== MBD2 Methyl-CpG binding domain protein 2 in Sus scrofa ==

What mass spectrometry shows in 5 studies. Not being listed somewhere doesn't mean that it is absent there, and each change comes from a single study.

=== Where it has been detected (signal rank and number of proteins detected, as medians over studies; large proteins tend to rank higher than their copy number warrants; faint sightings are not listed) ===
- peripheral blood mononuclear cells — rank 1300 of 2800 (1 study)
- lung — rank 2700 of 4600 (1 study)
- pancreatic ductal organoids — rank 4300 of 8300 (1 study)
- lung — rank 3800 of 6100 (1 study)
- pancreas — rank 4500 of 6900 (1 study)